# VIT_00s0532g00030 Thioredoxin domain-containing protein, Vitis vinifera [A9UFY2]

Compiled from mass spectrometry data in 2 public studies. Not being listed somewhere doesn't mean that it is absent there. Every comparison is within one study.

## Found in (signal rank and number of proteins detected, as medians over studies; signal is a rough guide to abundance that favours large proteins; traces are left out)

* berry skin (Vitis vinifera with Vitis labrusca)	no. 480 of 820 (1 study)
* berry skin	no. 620 of 940 (1 study)

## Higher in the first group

* post-veraison vs pre-veraison — berry mesocarp of Niagara Rosada grapevine — 3.6-fold (n=3)
* post-veraison vs veraison — berry mesocarp of Niagara Rosada grapevine — 2.5-fold (n=3)